== Triticum aestivum LOC123123294 (Uncharacterized protein) ==

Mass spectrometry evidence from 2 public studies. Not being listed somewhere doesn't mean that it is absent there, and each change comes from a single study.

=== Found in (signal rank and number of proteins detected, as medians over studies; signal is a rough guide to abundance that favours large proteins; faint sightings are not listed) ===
* root; rank 870 of 6100 (1 study)
* leaf; rank 1700 of 4100 (1 study)

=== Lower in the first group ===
* leaves of hydroponically grown wheat seedlings (cultivar Leningradskaya 6) | drought (20% PEG-6000, 8 days) vs control | 1.3× (n=3)